Glycine max Elongation factor Ts, mitochondrial (LOC100804285)

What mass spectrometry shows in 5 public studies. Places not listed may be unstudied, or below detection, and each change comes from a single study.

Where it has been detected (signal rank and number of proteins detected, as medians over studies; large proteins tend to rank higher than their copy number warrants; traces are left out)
- leaf: rank 450 of 1900 (3 studies, 160 to 1200)
- root: rank 2200 of 5500 (1 study)
- radicle: rank 1900 of 3100 (1 study)

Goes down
- low phosphate vs high phosphate — first trifoliate leaves of soybean (Williams 82) seedlings grown hydroponically — 2-fold (n=3)